== BOL2 – BolA-like protein 2 in Saccharomyces cerevisiae [P53082] ==

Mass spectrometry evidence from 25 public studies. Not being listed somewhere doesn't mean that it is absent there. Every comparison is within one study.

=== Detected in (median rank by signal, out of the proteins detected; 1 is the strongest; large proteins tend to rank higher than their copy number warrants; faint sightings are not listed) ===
- cultured cells; #1900 of 3800 (24 studies, middle half 1600 to 2300)

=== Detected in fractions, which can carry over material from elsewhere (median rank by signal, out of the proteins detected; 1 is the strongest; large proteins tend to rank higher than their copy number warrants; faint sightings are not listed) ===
- cultured cells, cytosol; #720 of 2600 (1 study)

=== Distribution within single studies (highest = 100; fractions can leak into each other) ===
- fractions of cultured cells: cytosol 100, 3,000 g pellet 28, 24,000 g pellet 27, 6,000 g pellet 27, down to 1,000 g pellet 24

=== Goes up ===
- Saccharomyces cerevisiae cells; 42 °C for 60 min vs 25 °C, Hsf1-depleted Msn2/4-deleted cells: quantified only in Mutant pellet 42C (n=3)
- Saccharomyces cerevisiae BY4741 cells grown in YPD; 41°C for 4 h vs 25°C, in wild-type: 3.3-fold (n=3)
- clarified lysate of Saccharomyces cerevisiae BY4742 cells from log-phase culture; desiccated and rehydrated soluble fraction vs total lysate: 1.6-fold (n=3)